Homovanillic acid

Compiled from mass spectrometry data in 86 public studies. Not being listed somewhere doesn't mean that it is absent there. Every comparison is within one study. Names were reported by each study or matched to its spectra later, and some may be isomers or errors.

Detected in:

- blood plasma (Homo sapiens)  12 studies
- feces (Homo sapiens)  7 studies
- urine (Homo sapiens)  7 studies
- blood serum (Homo sapiens)  6 studies
- blood serum (Mus musculus)  4 studies
- feces (Mus musculus)  3 studies
- liver (Homo sapiens)  2 studies
- cerebrospinal fluid (Homo sapiens)  2 studies
- blood plasma (Mus musculus)  2 studies
- CD8 T cells (Mus musculus)  2 studies
- urine (Mus musculus)  2 studies
- urine (Mus musculus with Clostridium sporogenes)  2 studies
- cerebral cortex (Mus musculus)  2 studies
- cecal contents (Mus musculus)  2 studies
- blood plasma (Rattus norvegicus)  2 studies
- eggs (Aedes albopictus)  1 study
- uterine fluid (Bos taurus)  1 study
- whole animal (Caenorhabditis elegans)  1 study
- whole body (Drosophila melanogaster)  1 study
- head (Drosophila melanogaster)  1 study
- whole body (Drosophila pseudoobscura)  1 study
- whole body (Drosophila sechellia)  1 study
- whole body (Drosophila simulans)  1 study
- fruit (Eriobotrya japonica)  1 study
- feces (Felis catus)  1 study
- blood (Homo sapiens)  1 study
- prostate (Homo sapiens)  1 study
- blood serum (Homo sapiens with Plasmodium falciparum)  1 study
- jejunum lumen (Homo sapiens)  1 study
- intestinal lumen (Homo sapiens)  1 study
- stool (Homo sapiens)  1 study
- thyroid (Homo sapiens)  1 study
- left ventricle (Homo sapiens)  1 study
- amniotic fluid (Homo sapiens)  1 study
- tumor-associated myeloid cells (Homo sapiens)  1 study
- feces (Homo sapiens with Campylobacter)  1 study
- vitreous humor (Homo sapiens)  1 study
- iPSC-derived forebrain neurons (Homo sapiens)  1 study
- iPSC-derived forebrain excitatory neurons (Homo sapiens)  1 study
- liver (Macaca fascicularis)  1 study
- blood serum (Macaca fascicularis)  1 study
- hepatic portal vein serum (Macaca fascicularis)  1 study
- bone marrow (Mus musculus)  1 study
- feces (Mus musculus with Clostridia)  1 study
- kidney cortex (Mus musculus)  1 study
- blood serum (Mus musculus with Bacteroides thetaiotaomicron with Collinsella aerofaciens with Eubacterium rectale with Parabacteroides distasonis with Edwardsiella tarda)  1 study
- blood serum (Mus musculus with Bacteroides thetaiotaomicron with Collinsella aerofaciens with Eubacterium rectale with Parabacteroides distasonis with Edwardsiella tarda with Clostridium sporogenes)  1 study
- blood serum (Mus musculus with Bacteroides thetaiotaomicron)  1 study
- blood serum (Mus musculus with Clostridium sporogenes)  1 study
- blood serum (Mus musculus with Anaerostipes sp.)  1 study
- blood serum (Mus musculus with Citrobacter portucalensis)  1 study
- urine (Mus musculus with Bacteroides thetaiotaomicron with Collinsella aerofaciens with Eubacterium rectale with Parabacteroides distasonis with Edwardsiella tarda)  1 study
- urine (Mus musculus with Bacteroides thetaiotaomicron with Collinsella aerofaciens with Eubacterium rectale with Parabacteroides distasonis with Edwardsiella tarda with Clostridium sporogenes)  1 study
- urine (Mus musculus with Bacteroides thetaiotaomicron)  1 study
- hypothalamus (Mus musculus)  1 study
- midbrain (Mus musculus)  1 study
- olfactory bulb (Mus musculus)  1 study
- pons (Mus musculus)  1 study
- thalamus (Mus musculus)  1 study
- basal ganglia (Mus musculus)  1 study
- lung (Mus musculus)  1 study
- skeletal muscle (tibialis anterior) (Mus musculus)  1 study
- skeletal muscle (upper arm) (Mus musculus)  1 study
- dorsal root ganglion (Mus musculus)  1 study
- bone marrow-derived macrophages (Mus musculus)  1 study
- embryonic liver (Mus musculus)  1 study
- embryonic cerebrospinal fluid (Mus musculus)  1 study
- feces (Mus musculus with Limosilactobacillus reuteri)  1 study
- colon (Mus musculus)  1 study
- lung tumor-derived cell lines (Mus musculus)  1 study
- 3T3-L1 cells (Mus musculus)  1 study
- portal vein plasma (Mus musculus)  1 study
- brain (Rattus norvegicus)  1 study
- liver (Rattus norvegicus)  1 study
- urine (Rattus norvegicus)  1 study
- feces (microbial community with Mus musculus)  1 study
- feces (microbial community with Homo sapiens)  1 study

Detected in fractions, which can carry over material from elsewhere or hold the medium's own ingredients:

- culture medium (Homo sapiens)  1 study
- lymphoblastoid cell lines, culture medium (Homo sapiens)  1 study
- brain, tissue homogenate supernatant (Mus musculus with Staphylococcus aureus)  1 study
- galea, tissue homogenate supernatant (Mus musculus with Staphylococcus aureus)  1 study
- periprosthetic tissue, tissue homogenate supernatant (Mus musculus with Staphylococcus aureus)  1 study
- cultured cells, culture medium (Veillonella parvula)  1 study
- reactor water, culture medium (microbial community)  1 study

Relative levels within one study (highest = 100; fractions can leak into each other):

- Mus musculus: basal ganglia 100, olfactory bulb 48, thalamus 31, hypothalamus 26, down to cerebellum 2

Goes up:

- septic shock with gram-negative bloodstream infection vs ICU controls — blood plasma of adult intensive care unit patients — 2-fold (n=21)
- 0.15 mM MnCl2 vs untreated — Bacillus subtilis yqgC sodA double mutant cells grown in LB — 12-fold (n=3)
- 0.15 mM MnCl2 vs untreated — Bacillus subtilis yqgC mutant cells grown in LB — 6.5-fold (n=3)
- yqgC sodA mutant vs wild type, both with 0.15 mM MnCl2 — Bacillus subtilis yqgC sodA double mutant cells grown in LB vs Bacillus subtilis CU1065 cells grown in LB — 19-fold (n=3)
- age 2 months vs birth — feces of infants and young children — 15-fold (n=40)
- age 6 months vs birth — feces of infants and young children — 11-fold (n=40)
- Altered Schaedler Flora colonization vs germ-free — feces of adult C57BL/6 mice — 3.7-fold (n=7)
- white-fleshed vs orange-fleshed cultivars — fruit flesh of loquat cultivars — 3.8-fold (n=7)
- TRACK transgenic vs wild type, both on regular chow — kidney cortex of adult male C57BL/6 mice — 4.2-fold (n=4)

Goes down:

- aged vs young — blood plasma of C57BL/6 mice — 1.8-fold (n=5)
- conventional microbiota vs germ-free — serum of adult male Swiss Webster mice — 1.6-fold (n=3)
- clindamycin with placebo (days 26-28) vs baseline — feces of healthy adult domestic shorthair cats — 2.7-fold (n=8)
- clindamycin with synbiotic (days 26-28) vs baseline — feces of healthy adult domestic shorthair cats — 2.3-fold (n=8)
- DSS plus GOS and L. reuteri vs DSS alone — feces of 8-week-old male C57BL/6 mice — 4.9-fold (n=6)
- last week before death vs more than 12 weeks before death — urine of patients with lung cancer — 1.5-fold (n=26)
- fasting for 4 hours vs fed ad libitum — whole Caenorhabditis elegans worms — 3.7-fold (n=3)

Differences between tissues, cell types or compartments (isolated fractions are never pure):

- olfactory bulb vs cerebral cortex — brain regions of 92-week-old wild-type C57BL/6N mice — 6.3-fold higher (n=15)